Proteasome subunit alpha 1 (psmA1), Haloferax volcanii

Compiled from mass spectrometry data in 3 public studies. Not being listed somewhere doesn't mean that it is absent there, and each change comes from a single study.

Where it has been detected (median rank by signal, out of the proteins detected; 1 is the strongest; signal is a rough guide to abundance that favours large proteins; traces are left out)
- cultured cells — no. 220 of 2100 (2 studies, 160 to 280)

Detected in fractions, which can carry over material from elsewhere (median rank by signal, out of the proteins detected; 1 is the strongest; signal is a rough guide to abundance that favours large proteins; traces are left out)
- cultured cells, soluble fraction — no. 52 of 2200 (1 study)
- cultured cells, membranes — no. 140 of 2200 (1 study)